**At3g15280 – (thale cress) hypothetical protein, Arabidopsis thaliana**

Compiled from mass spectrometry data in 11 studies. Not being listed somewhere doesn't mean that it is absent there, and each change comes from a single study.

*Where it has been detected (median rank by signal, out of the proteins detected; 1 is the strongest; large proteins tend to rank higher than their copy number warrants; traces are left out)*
  dry seed [no. 160 of 2800 (1 study)]
  mature pollen [no. 1100 of 3700 (1 study)]
  seed [no. 2600 of 7800 (1 study)]
  seedling [no. 2600 of 5000 (5 studies, 180 to 3400)]

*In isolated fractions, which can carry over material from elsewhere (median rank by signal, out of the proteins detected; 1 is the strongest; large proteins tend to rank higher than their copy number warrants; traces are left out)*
  germinating seed, heat-stable proteome [no. 72 of 490 (1 study)]
  seed, heat-stable proteome [no. 63 of 250 (1 study)]
  pollen, mitochondria [no. 150 of 880 (1 study)]
  seedling, heat-stable proteome [no. 150 of 650 (1 study)]
  seed, monosomes [no. 830 of 6300 (1 study)]

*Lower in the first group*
  YFP-AFP2 overexpression vs dwa1 dwa2 double mutant, both in dwa1 dwa2 background [dry seeds of Arabidopsis thaliana]: 2-fold (n=3)
  24 h white light vs 0 h (etiolated) [whole seedlings of Arabidopsis thaliana Col-0 grown 3 days in the dark]: 1.8-fold (n=3)
  48 h white light vs 0 h (etiolated) [whole seedlings of Arabidopsis thaliana Col-0 grown 3 days in the dark]: 3.7-fold (n=3)
  72 h white light vs 0 h (etiolated) [whole seedlings of Arabidopsis thaliana Col-0 grown 3 days in the dark]: 3.7-fold (n=3)
  96 h white light vs 0 h (etiolated) [whole seedlings of Arabidopsis thaliana Col-0 grown 3 days in the dark]: 3.5-fold (n=3)